## CAR DC3:0(2Me)

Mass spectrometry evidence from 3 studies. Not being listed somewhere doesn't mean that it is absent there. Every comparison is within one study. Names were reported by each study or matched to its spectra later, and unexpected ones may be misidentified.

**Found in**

• feces (Homo sapiens)  2 studies
• blood plasma (Homo sapiens)  1 study
• blood plasma (Mus musculus)  1 study
• portal vein plasma (Mus musculus)  1 study
• cecal contents (Mus musculus)  1 study

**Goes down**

• 129S6 vs C57BL/6J, in cecal contents of male 129S6 mice fed a high-fat diet vs cecal contents of male C57BL/6J mice fed a high-fat diet: 5.4-fold (n=6)
• exclusive enteral nutrition diet vs omnivore diet, in stool of healthy adult volunteers: 2.7-fold (n=10)
• vegan diet vs omnivore diet, in stool of healthy adult volunteers: 12-fold (n=8)
• age 2 months vs birth, in feces of infants and young children: 9.7-fold (n=40)
• age 6 months vs birth, in feces of infants and young children: 16-fold (n=40)
• age 24 months vs birth, in feces of infants and young children: 110-fold (n=40)

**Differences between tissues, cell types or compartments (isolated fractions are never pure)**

• portal vein vs cardiac plasma, C57BL/6J mice, in Mus musculus: 1.7-fold lower (n=6)
• portal vein vs cardiac plasma, 129S1 mice, in Mus musculus: 1.9-fold lower (n=6)